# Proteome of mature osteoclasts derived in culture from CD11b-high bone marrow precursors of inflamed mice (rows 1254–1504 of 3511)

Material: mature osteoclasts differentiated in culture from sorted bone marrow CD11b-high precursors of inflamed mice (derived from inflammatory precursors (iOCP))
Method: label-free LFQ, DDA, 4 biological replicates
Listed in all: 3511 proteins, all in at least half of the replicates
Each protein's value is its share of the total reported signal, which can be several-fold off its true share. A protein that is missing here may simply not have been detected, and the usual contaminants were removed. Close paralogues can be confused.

Fnbp1l: 70 ppm; Bzw1: 70 ppm; Ndufs8: 70 ppm; Nipsnap3b: 69 ppm; Fcer1g: 69 ppm; Huwe1: 69 ppm; Ilf2: 69 ppm; Capns1: 69 ppm; Rtn3: 69 ppm; Rnaset2b/Rnaset2a: 69 ppm; Sarnp: 69 ppm; Map4k4: 69 ppm.
Agk: 69 ppm; Dbt: 69 ppm; Ubqln1: 69 ppm; Api5: 69 ppm; Ythdc2: 69 ppm, detected in 3 of 4; Smarca4: 68 ppm; Gdi1: 68 ppm; Comtd1: 68 ppm; Ubxn4: 68 ppm; Ide: 68 ppm; Esyt2: 68 ppm; Eci2: 68 ppm.
Gla: 68 ppm; Stxbp3: 68 ppm; Pes1: 67 ppm; Srrm1: 67 ppm; Lipa: 67 ppm; Ap1m1: 67 ppm; Arap1: 67 ppm; Rbm8a: 66 ppm; Naga: 66 ppm; Ccar2: 66 ppm; Ilf3: 66 ppm; Usp7: 66 ppm.
Nmt1: 66 ppm; Mtrex: 66 ppm; Rasa4: 66 ppm; Pml: 66 ppm; Luc7l2: 66 ppm; Rpf2: 65 ppm; Ebna1bp2: 65 ppm; Alg5: 65 ppm; Myo1f: 65 ppm; Top2b: 65 ppm; Naa25: 65 ppm; Abracl: 65 ppm.
Cox15: 65 ppm; Mrpl13: 65 ppm; Ech1: 65 ppm; Fhod1: 65 ppm; Adpgk: 65 ppm; Relch: 65 ppm; Npepps: 64 ppm; Slc25a10: 64 ppm; Prkcd: 64 ppm; Akr1c13: 64 ppm; Bpnt1: 64 ppm; Pgm1: 64 ppm.
Cc2d1a: 64 ppm; Aldh3b1: 64 ppm; Larp4b: 64 ppm; Sco1: 64 ppm; Gga2: 64 ppm; Vat1: 63 ppm; Stat1: 63 ppm; Arhgef7: 63 ppm; Bax: 63 ppm; Golga2: 63 ppm; Aaas: 62 ppm; Dazap1: 62 ppm.
Cops4: 62 ppm; Polr2a: 62 ppm; Apoo: 62 ppm; Mrps22: 62 ppm; Coq7: 62 ppm; Pdlim5: 62 ppm; Ccar1: 62 ppm; Sec24c: 62 ppm; Emc2: 62 ppm; Gng5: 62 ppm; Pdap1: 62 ppm; Stxbp2: 61 ppm.
Ddx18: 61 ppm; Psmd5: 61 ppm; Wdr43: 61 ppm; Prkaca: 61 ppm; Srsf5: 61 ppm; Mtnd5: 61 ppm; Crat: 61 ppm; Atxn2l: 61 ppm; Bcap29: 61 ppm; Ifitm3: 61 ppm; Erap1: 61 ppm; Smpd1: 61 ppm.
Lsm5: 61 ppm; Pfas: 60 ppm; Ptpn18: 60 ppm; Bop1: 60 ppm; Ddx19a: 60 ppm; Ddx51: 60 ppm; Cfp: 60 ppm; Epb41l2: 60 ppm; Aup1: 60 ppm; Poldip2: 60 ppm; Magoh/Magohb: 60 ppm; Ndufv3: 60 ppm.
Psme1: 60 ppm; Nans: 59 ppm; Nup50: 59 ppm; Lpp: 59 ppm; Rpl39: 59 ppm; Hk3: 59 ppm; Sf3a2: 59 ppm; Ankfy1: 59 ppm; Ssr3: 59 ppm; Timm23: 59 ppm; Sf3b5: 59 ppm; Colgalt1: 59 ppm.
Antxr2: 59 ppm; Pck2: 59 ppm; Golm1: 59 ppm; Eif1b/Eif1: 58 ppm; Gtf2i: 58 ppm; Dnmt1: 58 ppm; Nip7: 58 ppm; Isoc2a: 58 ppm; Pigs: 58 ppm; Pycr2: 58 ppm; Trmt10c: 58 ppm; Rrp12: 58 ppm.
Vma22: 58 ppm; Atp2b4: 58 ppm; Pds5a: 58 ppm; Uchl3/Uchl4: 58 ppm; Decr1: 57 ppm; Trim25: 57 ppm; Lbr: 57 ppm; Otub1: 57 ppm; Abcd3: 57 ppm; Crip1: 57 ppm; Mrpl1: 57 ppm; Smarcc2: 57 ppm.
Hprt1: 57 ppm; Emc8: 57 ppm; Abr: 57 ppm; Ptges2: 57 ppm; Dnajc11: 57 ppm; Etf1: 57 ppm; Gpx1: 56 ppm; Snrpe: 56 ppm; Mrpl15: 56 ppm; Gar1: 56 ppm; Ppt1: 56 ppm; Mix23: 56 ppm.
Mtx2: 56 ppm; Rab35: 56 ppm; Ndufb1: 56 ppm; Begain: 56 ppm; Snrpf: 56 ppm; Dusp3: 56 ppm; Sptlc1: 56 ppm; Slc39a7: 56 ppm; Fkbp2: 56 ppm; Ablim1: 56 ppm; Kpna3: 56 ppm; Btk: 56 ppm.
Pnpt1: 55 ppm; Rufy1: 55 ppm; Cox7a2l: 55 ppm; Raph1: 55 ppm; Fxr1: 55 ppm; Stmn1: 55 ppm; Pls3: 55 ppm; Yars1: 55 ppm; Rnps1: 55 ppm; Ppp5c: 55 ppm; Amacr: 55 ppm; Dap3: 55 ppm.
Acy1: 55 ppm; Mak16: 54 ppm; Sqstm1: 54 ppm; Gna13: 54 ppm; Golim4: 54 ppm; Trnt1: 54 ppm; Nsdhl: 54 ppm; Lamp2: 54 ppm; Tm9sf4: 54 ppm; Tsn: 54 ppm; Trappc3: 54 ppm; Mrps7: 54 ppm.
Fasn: 54 ppm; Mmgt1: 54 ppm; Emc3: 54 ppm; Hnrnpdl: 53 ppm; Fkbp15: 53 ppm; Dap: 53 ppm; Irf2bp2: 53 ppm; Gtpbp4: 53 ppm; Twf1: 53 ppm; Isyna1: 53 ppm; Hdhd2: 53 ppm; Edc4: 53 ppm.
Myadm: 53 ppm; Tfg: 53 ppm; Oxa1l: 53 ppm; Sugt1: 53 ppm; Usp4: 53 ppm; Ube2k: 52 ppm; Baz1b: 52 ppm; Mrps31: 52 ppm; Arf5: 52 ppm; Galk2: 52 ppm; Ilvbl: 52 ppm; Eloc: 52 ppm.
Umps: 52 ppm; Scpep1: 52 ppm; Mrps23: 52 ppm; Acsl5: 52 ppm; Mbnl1: 52 ppm; Lrpap1: 52 ppm; Eif3m: 52 ppm; Tmed7: 52 ppm; Cst3: 52 ppm; Mri1: 51 ppm; Gga1: 51 ppm; Golgb1: 51 ppm.
Mrpl19: 51 ppm; Seh1l: 51 ppm; Stk24: 51 ppm; Sart1: 51 ppm; Ecpas: 51 ppm; Gcsh: 51 ppm; Galm: 51 ppm; Lrrc25: 51 ppm; Fip1l1: 51 ppm; Cux1: 51 ppm; Cryl1: 51 ppm; Acot13: 51 ppm.
Slc25a1: 51 ppm; Fis1: 51 ppm; Cnpy2: 50 ppm; Mff: 50 ppm; Rer1: 50 ppm; Crocc2: 50 ppm, detected in 3 of 4; Ssbp1: 50 ppm; Pafah1b2: 50 ppm; Cyb5r1: 50 ppm; Trip12: 50 ppm; Rab3gap2: 50 ppm.